Title: A8KA76 RNA helicase in Homo sapiens

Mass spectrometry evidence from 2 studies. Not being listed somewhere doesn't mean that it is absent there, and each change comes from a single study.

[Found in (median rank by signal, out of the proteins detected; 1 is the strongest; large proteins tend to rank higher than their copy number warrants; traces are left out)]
- T2 cells  #3200 of 4700 (1 study)

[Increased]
- HSV-1 infection 36 h vs 0 h, in human gingival fibroblasts cultured in vitro: 2.5-fold (n=3)
- HSV-1 infection 48 h vs 0 h, in human gingival fibroblasts cultured in vitro: 2.3-fold (n=3)
- HSV-1 infection 72 h vs 0 h, in human gingival fibroblasts cultured in vitro: 1.9-fold (n=3)